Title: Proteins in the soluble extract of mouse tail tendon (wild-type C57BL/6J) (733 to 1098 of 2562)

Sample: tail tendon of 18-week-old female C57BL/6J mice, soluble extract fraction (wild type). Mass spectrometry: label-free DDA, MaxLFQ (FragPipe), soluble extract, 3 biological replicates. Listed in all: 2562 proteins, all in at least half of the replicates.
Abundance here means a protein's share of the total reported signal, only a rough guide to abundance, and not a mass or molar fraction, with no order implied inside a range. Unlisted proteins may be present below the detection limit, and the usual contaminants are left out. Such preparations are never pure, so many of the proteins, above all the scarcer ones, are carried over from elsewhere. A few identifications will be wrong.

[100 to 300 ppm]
Abca6 ATP-binding cassette sub-family A member 6 — annotated in: Golgi
Abi3bp ABI family member 3 binding protein
Ablim1 Actin-binding LIM protein 1 — annotated in: cytoplasm and cytoskeleton
Acadm Medium-chain specific acyl-CoA dehydrogenase, mitochondrial — annotated in: mitochondrion
Acadvl Very long-chain specific acyl-CoA dehydrogenase, mitochondrial — annotated in: mitochondrion
Actr3 Actin-related protein 3 — annotated in: cytoplasm and cytoskeleton
Agk Acylglycerol kinase, mitochondrial — annotated in: mitochondrion
Ahcy Adenosylhomocysteinase — annotated in: cytoplasm and melanosome
Ahcyl1 S-adenosylhomocysteine hydrolase-like protein 1 — annotated in: endoplasmic reticulum and cytoplasm
Aifm1 Apoptosis-inducing factor 1, mitochondrial — annotated in: mitochondrion and cytoplasm
Aldh1l2 Mitochondrial 10-formyltetrahydrofolate dehydrogenase — annotated in: mitochondrion
Aldh3a2 Aldehyde dehydrogenase family 3 member A2 — annotated in: membrane and microsome membrane
Aldh6a1 Methylmalonate-semialdehyde/malonate-semialdehyde dehydrogenase [acylating], mitochondrial — annotated in: mitochondrion
Alyref THO complex subunit 4 — annotated in: nucleus and cytoplasm
Anxa7 Annexin A7
Anxa8 Annexin A8
Ap2a2 AP-2 complex subunit alpha-2 — annotated in: cell membrane and membrane
Ap2s1 AP-2 complex subunit sigma — annotated in: cell membrane and membrane
Apoa4 Apolipoprotein A-IV — annotated in: secreted
Apoe Apolipoprotein E — annotated in: secreted and extracellular space
Arf6 ADP-ribosylation factor 6 — annotated in: cytoplasm and cytosol
Arhgdia Rho GDP-dissociation inhibitor 1 — annotated in: cytoplasm
Arl8a ADP-ribosylation factor-like protein 8A — annotated in: late endosome membrane and lysosome
Arpc3 Actin-related protein 2/3 complex subunit 3 — annotated in: cytoplasm and cytoskeleton
Asah1 Acid ceramidase — annotated in: lysosome and secreted
Atp1a2 Sodium/potassium-transporting ATPase subunit alpha-2 — annotated in: membrane and cell membrane
Atp1b1 Sodium/potassium-transporting ATPase subunit beta-1 — annotated in: cell membrane and apical cell membrane
Atp2b4 Plasma membrane calcium-transporting ATPase 4 — annotated in: membrane and cell projection
Atp5f1e ATP synthase F(1) complex subunit epsilon, mitochondrial — annotated in: mitochondrion
Atp6v1b2 V-type proton ATPase subunit B, brain isoform — annotated in: apical cell membrane and melanosome
Blvrb Flavin reductase (NADPH) — annotated in: cytoplasm
Cask Peripheral plasma membrane protein CASK — annotated in: nucleus and cytoplasm
Cct2 T-complex protein 1 subunit beta — annotated in: cytoplasm
Cct3 T-complex protein 1 subunit gamma — annotated in: cytoplasm
Cct6a T-complex protein 1 subunit zeta — annotated in: cytoplasm
Cd44 CD44 antigen — annotated in: cell membrane and cell projection
Cenpv Centromere protein V — annotated in: chromosome and centromere
Cfb Complement factor B — annotated in: secreted and cell surface
Cfh Complement factor H — annotated in: secreted
Cilp Cartilage intermediate layer protein 1
Clec3b Tetranectin — annotated in: secreted
Clic4 Chloride intracellular channel protein 4 — annotated in: cytoplasm and cytoskeleton
Clta Clathrin light chain A — annotated in: cytoplasmic vesicle membrane and membrane
Col4a2 Collagen alpha-2(IV) chain — annotated in: secreted and extracellular space
Cox5b Cytochrome c oxidase subunit 5B, mitochondrial — annotated in: mitochondrion
Cp Ceruloplasmin — annotated in: secreted
Cr1l Complement component receptor 1-like protein — annotated in: membrane
Crip2 Cysteine-rich protein 2
Ctnnd1 Catenin delta-1 — annotated in: cell junction and adherens junction
Cyb5b Cytochrome b5 type B — annotated in: mitochondrion
Cybb NADPH oxidase 2 — annotated in: cell membrane
Cycs Cytochrome c, somatic — annotated in: mitochondrion
Cyfip1 Cytoplasmic FMR1-interacting protein 1 — annotated in: cytoplasm and perinuclear region
Dab2 Disabled homolog 2 — annotated in: cytoplasmic vesicle and clathrin-coated vesicle membrane
Dctn2 Dynactin subunit 2 — annotated in: cytoplasm and cytoskeleton
Ddb1 DNA damage-binding protein 1 — annotated in: cytoplasm and nucleus
Decr1 2,4-dienoyl-CoA reductase [(3E)-enoyl-CoA-producing], mitochondrial — annotated in: mitochondrion
Dhrs7 Dehydrogenase/reductase SDR family member 7 — annotated in: endoplasmic reticulum
Dhx9 ATP-dependent RNA helicase A
Dnaja2 DnaJ homolog subfamily A member 2 — annotated in: membrane
Dnm3 Dynamin-3 — annotated in: cytoplasm and cytoskeleton
Dpp4 Dipeptidyl peptidase 4 — annotated in: secreted and cell membrane
Dst Dystonin — annotated in: cytoplasm and cytoskeleton
Dusp3 Dual specificity protein phosphatase 3 — annotated in: nucleus and cytoplasm
Dync1li1 Cytoplasmic dynein 1 light intermediate chain 1 — annotated in: cytoplasm and chromosome
Echs1 Enoyl-CoA hydratase, mitochondrial — annotated in: mitochondrion
Eea1 Early endosome antigen 1 — annotated in: cytoplasm and early endosome membrane
Eef1b Elongation factor 1-beta
Ehd3 EH domain-containing protein 3 — annotated in: recycling endosome membrane and cell membrane
Ehd4 EH domain-containing protein 4 — annotated in: early endosome membrane and recycling endosome membrane
Eif2s3x Eukaryotic translation initiation factor 2 subunit 3, X-linked — annotated in: cytoplasm and cytosol
Eif3a Eukaryotic translation initiation factor 3 subunit A — annotated in: cytoplasm and cytoskeleton
Eif3b Eukaryotic translation initiation factor 3 subunit B — annotated in: cytoplasm and stress granule
Eif3d Eukaryotic translation initiation factor 3 subunit D — annotated in: cytoplasm
Eif3h Eukaryotic translation initiation factor 3 subunit H — annotated in: cytoplasm
Eif3i Eukaryotic translation initiation factor 3 subunit I — annotated in: cytoplasm
Eif4b Eukaryotic translation initiation factor 4B
Eif5a Eukaryotic translation initiation factor 5A-1 — annotated in: cytoplasm and nucleus
Elmo1 Engulfment and cell motility protein 1 — annotated in: cytoplasm and cell membrane
Eno3 Beta-enolase — annotated in: cytoplasm
Epb41l2 Erythrocyte membrane protein band 4.1 like 2
Epb41l3 Erythrocyte membrane protein band 4.1 like 3
Ergic1 Endoplasmic reticulum-Golgi intermediate compartment protein 1 — annotated in: endoplasmic reticulum and Golgi
Erlin2 Erlin-2 — annotated in: endoplasmic reticulum
Esyt2 Extended synaptotagmin-2 — annotated in: cell membrane and endoplasmic reticulum
Etfdh Electron transfer flavoprotein-ubiquinone oxidoreductase, mitochondrial — annotated in: mitochondrion
Ezr Ezrin — annotated in: apical cell membrane and cell projection
Fam114a1 Protein Noxp20 — annotated in: cytoplasm
Fasn Fatty acid synthase — annotated in: cytoplasm and melanosome
Fbl rRNA 2'-O-methyltransferase fibrillarin — annotated in: nucleus and nucleolus
Fbln1 Fibulin-1 — annotated in: secreted and extracellular space
Fermt2 Fermitin family homolog 2 — annotated in: cytoplasm and cell cortex
Fh Fumarate hydratase, mitochondrial — annotated in: mitochondrion and cytoplasm
Fndc1 Fibronectin type III domain-containing protein 1
Fus RNA-binding protein FUS — annotated in: nucleus
Gclm Glutamate--cysteine ligase regulatory subunit
Gja1 Gap junction alpha-1 protein — annotated in: cell membrane and cell junction
Gnai3 Guanine nucleotide-binding protein G(i) subunit alpha-3 — annotated in: cytoplasm and cell membrane
Gnaq Guanine nucleotide-binding protein G(q) subunit alpha — annotated in: cell membrane and Golgi
Golga3 Golgin subfamily A member 3 — annotated in: cytoplasm and Golgi
Gorasp2 Golgi reassembly-stacking protein 2 — annotated in: Golgi and endoplasmic reticulum
Got1 Aspartate aminotransferase, cytoplasmic — annotated in: cytoplasm
Gpx4 Phospholipid hydroperoxide glutathione peroxidase GPX4 — annotated in: mitochondrion and cytoplasm
Gpx7 Glutathione peroxidase 7 — annotated in: secreted
Gspt1 Eukaryotic peptide chain release factor GTP-binding subunit ERF3A
Gstm5 Glutathione S-transferase Mu 5 — annotated in: cytoplasm
Hapln3 Hyaluronan and proteoglycan link protein 3 — annotated in: secreted and extracellular space
Hdgf Hepatoma-derived growth factor — annotated in: nucleus and cytoplasm
Hk1 Hexokinase-1 — annotated in: mitochondrion and cytoplasm
Hm13 Signal peptide peptidase — annotated in: endoplasmic reticulum and membrane
Hnrnpd Heterogeneous nuclear ribonucleoprotein D0 — annotated in: nucleus and cytoplasm
Hnrnpl Heterogeneous nuclear ribonucleoprotein L — annotated in: nucleus and nucleoplasm
Hnrnpm Heterogeneous nuclear ribonucleoprotein M — annotated in: nucleus
Hnrnpul1 Heterogeneous nuclear ribonucleoprotein U-like protein 1 — annotated in: nucleus
Hnrnpul2 Heterogeneous nuclear ribonucleoprotein U-like protein 2 — annotated in: nucleus
Hp1bp3 Heterochromatin protein 1-binding protein 3 — annotated in: nucleus and chromosome
Hprt1 Hypoxanthine-guanine phosphoribosyltransferase — annotated in: cytoplasm
Hsd17b10 3-hydroxyacyl-CoA dehydrogenase type-2
Hsd17b4 Peroxisomal multifunctional enzyme type 2 — annotated in: peroxisome
Hsp90aa1 Heat shock protein HSP 90-alpha — annotated in: nucleus and cytoplasm
Hspa12a Heat shock 70 kDa protein 12A — annotated in: cytoplasm and nucleus
Iars2 Isoleucine--tRNA ligase, mitochondrial — annotated in: mitochondrion
Idh3a Isocitrate dehydrogenase [NAD] subunit alpha, mitochondrial — annotated in: mitochondrion
Idh3b Isocitrate dehydrogenase 3 (NAD+) beta
Ifitm3 Interferon-induced transmembrane protein 3 — annotated in: cell membrane and late endosome membrane
Ighv1-31 Immunoglobulin heavy variable 1-31
Ilf3 Interleukin enhancer-binding factor 3 — annotated in: nucleus and nucleolus
Ilk Scaffold protein ILK — annotated in: cell junction and focal adhesion
Itgav Integrin alpha-V — annotated in: cell membrane and cell junction
Lamb1 Laminin subunit beta-1 — annotated in: secreted and extracellular space
Lap3 Cytosol aminopeptidase — annotated in: cytoplasm
Ldhb L-lactate dehydrogenase B chain — annotated in: cytoplasm and mitochondrion
Letm1 Mitochondrial proton/calcium exchanger protein — annotated in: mitochondrion
Lmnb2 Lamin-B2 — annotated in: nucleus
Lpar1 Lysophosphatidic acid receptor 1 — annotated in: cell surface and cell membrane
Lta4h Leukotriene A-4 hydrolase — annotated in: cytoplasm
Ltbp2 Latent-transforming growth factor beta-binding protein 2 — annotated in: secreted and extracellular space
Lxn Latexin — annotated in: cytoplasm
M6pr Cation-dependent mannose-6-phosphate receptor — annotated in: lysosome
Macroh2a1 Core histone macro-H2A.1 — annotated in: nucleus and chromosome
Maoa Amine oxidase [flavin-containing] A — annotated in: mitochondrion
Map4 Microtubule-associated protein 4 — annotated in: cytoplasm and cytoskeleton
Mb Myoglobin — annotated in: cytoplasm and sarcoplasm
Mdh2 Malate dehydrogenase, mitochondrial — annotated in: mitochondrion
Mgst3 Glutathione S-transferase 3, mitochondrial — annotated in: mitochondrion
Mmp3 Stromelysin-1 — annotated in: secreted and extracellular space
Mpc1 Mitochondrial pyruvate carrier 1 — annotated in: mitochondrion
Mtap S-methyl-5'-thioadenosine phosphorylase — annotated in: cytoplasm and nucleus
Mug1 Murinoglobulin-1 — annotated in: secreted
Myo6 Unconventional myosin-VI — annotated in: Golgi and nucleus
Ndufa12 NADH dehydrogenase [ubiquinone] 1 alpha subcomplex subunit 12 — annotated in: mitochondrion
Ndufa2 NADH dehydrogenase [ubiquinone] 1 alpha subcomplex subunit 2 — annotated in: mitochondrion
Ndufa5 NADH dehydrogenase [ubiquinone] 1 alpha subcomplex subunit 5 — annotated in: mitochondrion
Ndufa6 NADH dehydrogenase [ubiquinone] 1 alpha subcomplex subunit 6 — annotated in: mitochondrion
Ndufa8 NADH dehydrogenase [ubiquinone] 1 alpha subcomplex subunit 8 — annotated in: mitochondrion
Ndufa9 NADH dehydrogenase [ubiquinone] 1 alpha subcomplex subunit 9, mitochondrial — annotated in: mitochondrion
Ndufb4 NADH dehydrogenase [ubiquinone] 1 beta subcomplex subunit 4 — annotated in: mitochondrion
Ndufs1 NADH-ubiquinone oxidoreductase 75 kDa subunit, mitochondrial — annotated in: mitochondrion
Ndufs2 NADH dehydrogenase [ubiquinone] iron-sulfur protein 2, mitochondrial — annotated in: mitochondrion
Ndufs7 NADH dehydrogenase [ubiquinone] iron-sulfur protein 7, mitochondrial — annotated in: mitochondrion
Ndufv2 NADH dehydrogenase [ubiquinone] flavoprotein 2, mitochondrial — annotated in: mitochondrion
Nid2 Nidogen-2 — annotated in: secreted and extracellular space
Nono Non-POU domain-containing octamer-binding protein — annotated in: nucleus and nucleolus
Nt5e 5'-nucleotidase — annotated in: cell membrane
Nucb2 Nucleobindin-2 — annotated in: cytoplasm and perikaryon
Oat Ornithine aminotransferase, mitochondrial — annotated in: mitochondrion
Opa1 Dynamin-like GTPase OPA1, mitochondrial — annotated in: mitochondrion
Oxct1 Succinyl-CoA:3-ketoacid coenzyme A transferase 1, mitochondrial — annotated in: mitochondrion
P3h3 Prolyl 3-hydroxylase 3 — annotated in: endoplasmic reticulum
Pabpc1 Polyadenylate-binding protein 1 — annotated in: cytoplasm and stress granule
Park7 Parkinson disease protein 7 homolog — annotated in: cell membrane and cytoplasm
Parva Alpha-parvin — annotated in: cell junction and focal adhesion
Pcyox1 Prenylcysteine oxidase 1 — annotated in: lysosome
Pdgfrb Platelet-derived growth factor receptor beta — annotated in: cell membrane and cytoplasmic vesicle
Pdia4 Protein disulfide-isomerase A4 — annotated in: endoplasmic reticulum and melanosome
Pdlim5 PDZ and LIM domain protein 5 — annotated in: postsynaptic density and presynapse
Pebp1 Phosphatidylethanolamine-binding protein 1 — annotated in: cytoplasm
Pgd 6-phosphogluconate dehydrogenase, decarboxylating — annotated in: cytoplasm
Pgm2 Phosphopentomutase — annotated in: cytoplasm and cytosol
Pgm5 Phosphoglucomutase-like protein 5 — annotated in: cell junction and adherens junction
Pgrmc1 Membrane-associated progesterone receptor component 1 — annotated in: microsome membrane and endoplasmic reticulum
Plcd1 1-phosphatidylinositol 4,5-bisphosphate phosphodiesterase delta-1
Pld2 Phospholipase D2 — annotated in: cell membrane
Plxdc2 Plexin domain-containing protein 2 — annotated in: membrane
Pmp2 Myelin P2 protein — annotated in: cytoplasm
Pon2 Serum paraoxonase/arylesterase 2 — annotated in: membrane
Ppa2 Inorganic pyrophosphatase 2, mitochondrial — annotated in: mitochondrion
Ppfibp1 Liprin-beta-1 — annotated in: cytoplasm and cell cortex
Ppl Periplakin
Ppp1cb Serine/threonine-protein phosphatase PP1-beta catalytic subunit — annotated in: cytoplasm and nucleus
Ppp2r1a Serine/threonine-protein phosphatase 2A 65 kDa regulatory subunit A alpha isoform — annotated in: cytoplasm and nucleus
Prdx5 Peroxiredoxin-5, mitochondrial — annotated in: mitochondrion and cytoplasm
Prdx6 Peroxiredoxin-6
Prep Prolyl endopeptidase — annotated in: cytoplasm
Prkar1a cAMP-dependent protein kinase type I-alpha regulatory subunit — annotated in: cell membrane
Prpf19 Pre-mRNA-processing factor 19 — annotated in: nucleus and nucleoplasm
Psap Prosaposin — annotated in: secreted and lysosome
Psma1 Proteasome subunit alpha type-1 — annotated in: cytoplasm and nucleus
Psma2 Proteasome subunit alpha type-2 — annotated in: cytoplasm and nucleus
Psma4 Proteasome subunit alpha type-4 — annotated in: cytoplasm and nucleus
Psma5 Proteasome subunit alpha type-5 — annotated in: cytoplasm and nucleus
Psmb2 Proteasome subunit beta type-2 — annotated in: cytoplasm and nucleus
Psmb3 Proteasome subunit beta type-3 — annotated in: cytoplasm and nucleus
Psmb4 Proteasome subunit beta type-4 — annotated in: cytoplasm and nucleus
Psmc1 26S proteasome regulatory subunit 4 — annotated in: cytoplasm and nucleus
Psmc2 26S proteasome regulatory subunit 7 — annotated in: cytoplasm
Psmd13 26S proteasome non-ATPase regulatory subunit 13
Psmd2 26S proteasome non-ATPase regulatory subunit 2
Psmd3 26S proteasome non-ATPase regulatory subunit 3
Ptbp1 Polypyrimidine tract-binding protein 1 — annotated in: nucleus
Pygm Glycogen phosphorylase, muscle form
Rab10 Ras-related protein Rab-10 — annotated in: cytoplasmic vesicle membrane and Golgi
Rab8b Ras-related protein Rab-8B — annotated in: cell membrane and cytoplasmic vesicle
Rala Ras-related protein Ral-A — annotated in: cell membrane and cleavage furrow
Rangap1 Ran GTPase-activating protein 1 — annotated in: cytoplasm and nucleus
Rnh1 Ribonuclease inhibitor — annotated in: cytoplasm and nucleus
Rpl36 Large ribosomal subunit protein eL36 — annotated in: cytoplasm and cytosol
Rpl38 Large ribosomal subunit protein eL38 — annotated in: cytoplasm
Rps21 Small ribosomal subunit protein eS21 — annotated in: cytoplasm and cytosol
Rps27l Small ribosomal subunit protein eS27-like
Rps28 Small ribosomal subunit protein eS28 — annotated in: cytoplasm and cytosol
Rps6ka3 Ribosomal protein S6 kinase alpha-3 — annotated in: nucleus and cytoplasm
S100a13 Protein S100-A13 — annotated in: cytoplasm and secreted
Samm50 Sorting and assembly machinery component 50 homolog — annotated in: mitochondrion and cytoplasm
Sdhd Succinate dehydrogenase [ubiquinone] cytochrome b small subunit, mitochondrial — annotated in: mitochondrion
Sec24d SEC24 homolog D, COPII coat complex component
Sel1l Protein sel-1 homolog 1 — annotated in: endoplasmic reticulum
Septin9 Septin-9 — annotated in: cytoplasm and cytoskeleton
Serpinf2 Alpha-2-antiplasmin — annotated in: secreted
Sgcb Beta-sarcoglycan — annotated in: cell membrane and sarcolemma
Slc12a9 Solute carrier family 12 member 9 — annotated in: cell membrane and lysosome
Slc44a2 Choline transporter-like protein 2 — annotated in: cell membrane and mitochondrion
Slk STE20-like serine/threonine-protein kinase — annotated in: cytoplasm
Smpdl3b Acid sphingomyelinase-like phosphodiesterase 3b — annotated in: secreted and cell membrane
Smtn Smoothelin — annotated in: cytoplasm and cytoskeleton
Snrpb Small nuclear ribonucleoprotein-associated protein B — annotated in: cytoplasm and cytosol
Snrpd1 Small nuclear ribonucleoprotein Sm D1 — annotated in: cytoplasm and cytosol
Snrpd3 Small nuclear ribonucleoprotein Sm D3 — annotated in: cytoplasm and cytosol
Sod2 Superoxide dismutase [Mn], mitochondrial — annotated in: mitochondrion
Srl Sarcalumenin — annotated in: sarcoplasmic reticulum lumen and sarcoplasmic reticulum membrane
Srp54 Signal recognition particle subunit SRP54 — annotated in: nucleus and cytoplasm
Srsf1 Serine/arginine-rich splicing factor 1 — annotated in: cytoplasm and nucleus
Stt3a Dolichyl-diphosphooligosaccharide--protein glycosyltransferase subunit STT3A — annotated in: endoplasmic reticulum
Sucla2 Succinate--CoA ligase [ADP-forming] subunit beta, mitochondrial — annotated in: mitochondrion
Sun2 SUN domain-containing protein 2 — annotated in: nucleus and endosome membrane
Susd2 Sushi domain-containing protein 2 — annotated in: cell membrane
Syncrip Heterogeneous nuclear ribonucleoprotein Q — annotated in: nucleus and nucleoplasm
Tbl2 Transducin beta-like protein 2
Tecr Very-long-chain enoyl-CoA reductase — annotated in: endoplasmic reticulum
Tmed4 Transmembrane emp24 domain-containing protein 4 — annotated in: endoplasmic reticulum
Tmpo Lamina-associated polypeptide 2, isoforms beta/delta/epsilon/gamma — annotated in: nucleus and chromosome
Tns1 Tensin-1 — annotated in: cell surface and cell junction
Tpp2 Tripeptidyl-peptidase 2 — annotated in: cytoplasm and nucleus
Tpr Nucleoprotein TPR — annotated in: nucleus and nuclear pore complex
Tra2b Transformer-2 protein homolog beta — annotated in: nucleus
Trim28 Transcription intermediary factor 1-beta — annotated in: nucleus
Tsn Translin — annotated in: cytoplasm and nucleus
Ube2v1 Ubiquitin-conjugating enzyme E2 variant 1 — annotated in: nucleus
Ugp2 UTP--glucose-1-phosphate uridylyltransferase — annotated in: cytoplasm
Uqcrb Cytochrome b-c1 complex subunit 7 — annotated in: mitochondrion
Uso1 General vesicular transport factor p115 — annotated in: cytoplasm and cytosol
Uts2r Urotensin-2 receptor — annotated in: cell membrane
Vars1 Valine--tRNA ligase
Vps26a Vacuolar protein sorting-associated protein 26A — annotated in: cytoplasm and endosome membrane
Vps29 Vacuolar protein sorting-associated protein 29 — annotated in: cytoplasm and membrane
Vps35 Vacuolar protein sorting-associated protein 35 — annotated in: cytoplasm and membrane
Vtn Vitronectin — annotated in: secreted and extracellular space
Vwa5a von Willebrand factor A domain-containing protein 5A
Wfs1 Wolframin — annotated in: endoplasmic reticulum and cytoplasmic vesicle
Yipf5 Protein YIPF5 — annotated in: Golgi and cytoplasmic vesicle

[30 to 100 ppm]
Acaa1a 3-ketoacyl-CoA thiolase A, peroxisomal — annotated in: peroxisome
Acad9 Complex I assembly factor ACAD9, mitochondrial — annotated in: mitochondrion
Actn3 Alpha-actinin-3
Afg3l2 Mitochondrial inner membrane m-AAA protease component AFG3L2 — annotated in: mitochondrion
Ak1 Adenylate kinase isoenzyme 1 — annotated in: cytoplasm
Ap1g1 AP-1 complex subunit gamma-1 — annotated in: Golgi and cytoplasmic vesicle
Apod Apolipoprotein D — annotated in: secreted
Arhgap1 Rho GTPase-activating protein 1 — annotated in: cytoplasm
Atp6v1a V-type proton ATPase catalytic subunit A — annotated in: cytoplasm and cytosol
Cacna2d1 Voltage-dependent calcium channel subunit alpha-2/delta-1 — annotated in: membrane and cell membrane
Cad Multifunctional protein CAD — annotated in: cytoplasm and nucleus
Calu Calumenin
Camk2d Calcium/calmodulin-dependent protein kinase type II subunit delta — annotated in: cell membrane and sarcolemma
Capza1 Capping actin protein of muscle Z-line subunit alpha 1
Cbx3 Chromobox protein homolog 3 — annotated in: nucleus
Cct7 T-complex protein 1 subunit eta — annotated in: cytoplasm
Cct8 T-complex protein 1 subunit theta — annotated in: cytoplasm and cytoskeleton
Cd180 CD180 antigen — annotated in: cell membrane
Cfd Complement factor D — annotated in: secreted
Clic1 Chloride intracellular channel protein 1 — annotated in: nucleus and cytoplasm
Col6a5 Collagen alpha-5(VI) chain — annotated in: secreted and extracellular space
Coro1a Coronin-1A — annotated in: cytoplasm and cytoskeleton
Coro1b Coronin-1B — annotated in: cytoplasm and cytoskeleton
Cpne3 Copine-3 — annotated in: nucleus and cytoplasm
Crtap Cartilage-associated protein — annotated in: secreted and extracellular space
Cybc1 Cytochrome b-245 chaperone 1 — annotated in: endoplasmic reticulum
Ddah1 N(G),N(G)-dimethylarginine dimethylaminohydrolase 1
Dhrs7b Dehydrogenase/reductase SDR family member 7B — annotated in: endoplasmic reticulum
Dhx15 ATP-dependent RNA helicase DHX15 — annotated in: nucleus and nucleolus
Ebp 3-beta-hydroxysteroid-Delta(8),Delta(7)-isomerase — annotated in: endoplasmic reticulum and nucleus
Eftud2 116 kDa U5 small nuclear ribonucleoprotein component — annotated in: nucleus
Eif3c Eukaryotic translation initiation factor 3 subunit C — annotated in: cytoplasm
Elavl1 ELAV-like protein 1 — annotated in: cytoplasm and nucleus
Emc7 Endoplasmic reticulum membrane protein complex subunit 7 — annotated in: endoplasmic reticulum
Fkbp7 Peptidyl-prolyl cis-trans isomerase FKBP7 — annotated in: endoplasmic reticulum
Fundc2 FUN14 domain-containing protein 2 — annotated in: mitochondrion and nucleus
Glipr2 Golgi-associated plant pathogenesis-related protein 1 — annotated in: Golgi
Golgb1 Golgin B1
Golim4 Golgi integral membrane protein 4
Gosr2 Golgi SNAP receptor complex member 2 — annotated in: Golgi and endoplasmic reticulum
Gpi Glucose-6-phosphate isomerase — annotated in: cytoplasm and secreted
H1-3 Histone H1.3 — annotated in: nucleus and chromosome
Hapln1 Hyaluronan and proteoglycan link protein 1 — annotated in: secreted and extracellular space
Hspe1 10 kDa heat shock protein, mitochondrial — annotated in: mitochondrion
Htra1 Serine protease HTRA1 — annotated in: cell membrane and secreted
Ighg1 Immunoglobulin heavy constant gamma 1 (G1m marker)
Igkv6-13 Immunoglobulin kappa variable 6-13
Kdsr 3-ketodihydrosphingosine reductase — annotated in: endoplasmic reticulum
Kng1 Kininogen-1 — annotated in: secreted and extracellular space
Ldb3 LIM domain binding 3
Lman2 Vesicular integral-membrane protein VIP36 — annotated in: Golgi
Lmcd1 LIM and cysteine-rich domains protein 1 — annotated in: cytoplasm and nucleus
Lrpap1 Alpha-2-macroglobulin receptor-associated protein — annotated in: rough endoplasmic reticulum lumen and endoplasmic reticulum
Lrrn4cl LRRN4 C-terminal-like protein — annotated in: membrane
Matn4 Matrilin-4 — annotated in: secreted
Matr3 Matrin-3 — annotated in: nucleus
Mgll Monoglyceride lipase — annotated in: cytoplasm and cytosol
Mtch1 Mitochondrial carrier homolog 1 — annotated in: mitochondrion
Mthfd1l Monofunctional C1-tetrahydrofolate synthase, mitochondrial — annotated in: mitochondrion
Mylk Myosin light chain kinase, smooth muscle — annotated in: cytoplasm and cell projection
Nars1 Asparagine--tRNA ligase, cytoplasmic — annotated in: cytoplasm
Nedd4 E3 ubiquitin-protein ligase NEDD4 — annotated in: cytoplasm and nucleus
Oxsm 3-oxoacyl-[acyl-carrier-protein] synthase, mitochondrial — annotated in: mitochondrion
Parp3 Protein mono-ADP-ribosyltransferase PARP3 — annotated in: nucleus and chromosome
Pcbp2 Poly(rC)-binding protein 2 — annotated in: nucleus and cytoplasm
Pck2 Phosphoenolpyruvate carboxykinase [GTP], mitochondrial — annotated in: mitochondrion
Pdcd6ip Programmed cell death 6-interacting protein — annotated in: cytoplasm and cytosol
Pgm1 Phosphoglucomutase-1 — annotated in: cytoplasm
Pgrmc2 Membrane-associated progesterone receptor component 2 — annotated in: membrane and nucleus
Prkcsh Glucosidase 2 subunit beta — annotated in: endoplasmic reticulum
Prnp Major prion protein — annotated in: cell membrane and Golgi
Prrc1 Protein PRRC1 — annotated in: Golgi and cytoplasm
Psmc4 26S proteasome regulatory subunit 6B — annotated in: cytoplasm and nucleus
Psmd7 26S proteasome non-ATPase regulatory subunit 7
Ptges Prostaglandin E synthase — annotated in: membrane and cytoplasm
Pycr2 Pyrroline-5-carboxylate reductase 2 — annotated in: cytoplasm and mitochondrion
Rab5a Ras-related protein Rab-5A — annotated in: cell membrane and early endosome membrane
Rars1 Arginine--tRNA ligase, cytoplasmic — annotated in: cytoplasm and cytosol
Sacm1l Phosphatidylinositol-3-phosphatase SAC1 — annotated in: endoplasmic reticulum and Golgi
Scarb2 Lysosome membrane protein 2 — annotated in: lysosome
Serpinc1 Antithrombin-III — annotated in: secreted and extracellular space
Sgce Epsilon-sarcoglycan — annotated in: cell membrane and sarcolemma
Shmt2 Serine hydroxymethyltransferase, mitochondrial — annotated in: mitochondrion and cytoplasm
Slc39a7 Zinc transporter SLC39A7 — annotated in: endoplasmic reticulum and Golgi
Slc44a1 Choline transporter-like protein 1 — annotated in: cell membrane and mitochondrion
Stom Stomatin — annotated in: cell membrane and cytoplasm
Stt3b Dolichyl-diphosphooligosaccharide--protein glycosyltransferase subunit STT3B — annotated in: endoplasmic reticulum
Tagln Transgelin — annotated in: cytoplasm
Tardbp TAR DNA-binding protein 43 — annotated in: nucleus and cytoplasm
Thop1 Thimet oligopeptidase — annotated in: cytoplasm
Tnni2 Troponin I, fast skeletal muscle
Tpd52l2 Tumor protein D54
Tppp3 Tubulin polymerization-promoting protein family member 3 — annotated in: cytoplasm and cytoskeleton
Ube2l3 Ubiquitin-conjugating enzyme E2 L3 — annotated in: nucleus and cytoplasm
Uqcrq Cytochrome b-c1 complex subunit 8 — annotated in: mitochondrion
Zmpste24 CAAX prenyl protease 1 homolog — annotated in: endoplasmic reticulum and nucleus